Trypanosoma cruzi C4B63_128g44 – Major vault protein

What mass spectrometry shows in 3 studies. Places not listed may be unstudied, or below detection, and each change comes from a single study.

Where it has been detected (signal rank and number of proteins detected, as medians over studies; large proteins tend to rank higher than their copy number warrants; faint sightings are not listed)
cultured cells | no. 61 of 3200 (1 study)
cultured cells (Trypanosoma cruzi with Rattus norvegicus) | no. 220 of 3100 (1 study)
trypomastigotes | no. 500 of 2300 (1 study)

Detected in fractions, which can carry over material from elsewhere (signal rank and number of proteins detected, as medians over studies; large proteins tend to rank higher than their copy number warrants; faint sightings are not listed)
cultured cells, soluble fraction | no. 190 of 2000 (1 study)

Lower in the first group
Trypanosoma cruzi Sylvio X10 metacyclic trypomastigotes purified from culture vs Trypanosoma cruzi Sylvio X10 epimastigotes from axenic culture | metacyclic trypomastigotes vs epimastigotes | 1.8-fold (n=4)
Trypanosoma cruzi Sylvio X10 amastigotes purified from infected H9-C2 cardiomyocyte cultures vs Trypanosoma cruzi Sylvio X10 epimastigotes from axenic culture | amastigotes vs epimastigotes | 2-fold (n=4)